Title: IKBIP – IKBKB interacting protein in Sus scrofa

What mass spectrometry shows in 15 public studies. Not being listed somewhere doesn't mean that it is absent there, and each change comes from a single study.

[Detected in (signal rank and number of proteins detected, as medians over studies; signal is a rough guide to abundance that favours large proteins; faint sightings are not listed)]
endometrium: #480 of 5100 (1 study)
granulosa cells: #560 of 3700 (2 studies, 520 to 590)
breast: #600 of 2200 (1 study)
anterior pituitary cells: #1100 of 6400 (1 study)
articular cartilage: #340 of 520 (1 study)
airway leukocytes: #1100 of 2400 (1 study)
fermented sausage (Sus scrofa with Lactococcus lactis): #1300 of 1900 (1 study)
lung: #2600 of 6100 (1 study)
pituitary gland: #2800 of 6400 (1 study)
left atrium: #2600 of 5200 (1 study)
right atrium: #2600 of 5200 (1 study)
right ventricle: #3000 of 5000 (1 study)
lung: #2900 of 4600 (1 study)
left ventricle: #3000 of 5000 (1 study)

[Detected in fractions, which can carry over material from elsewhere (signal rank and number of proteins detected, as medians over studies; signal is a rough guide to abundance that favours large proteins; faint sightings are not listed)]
artery, decellularized extracellular matrix: #580 of 2400 (1 study)

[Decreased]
240 days vs 60 days of age, in backfat of Ningxiang barrow pigs: 1.6-fold (n=3)
360 days vs 60 days of age, in backfat of Ningxiang barrow pigs: 1.3-fold (n=3)
born to hyperglycemic mothers vs born to normoglycemic mothers, in liver of 3-day-old wild-type piglets: 1.9-fold (n=9)

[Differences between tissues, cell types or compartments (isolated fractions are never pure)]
jejunum vs proximal colon, in gastrointestinal mucus of adult pig: 1.6-fold lower (n=3)